Title: Felis catus Serine and arginine rich splicing factor 10 (SRSF10)

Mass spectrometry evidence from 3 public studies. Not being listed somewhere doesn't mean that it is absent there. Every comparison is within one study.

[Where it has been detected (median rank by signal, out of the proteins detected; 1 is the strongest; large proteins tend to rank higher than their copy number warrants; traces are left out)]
* connective tissue: rank 310 of 1800 (1 study)
* oocytes: rank 970 of 3200 (1 study)
* brain: rank 680 of 1300 (1 study)
* skeletal muscle: rank 980 of 2100 (1 study)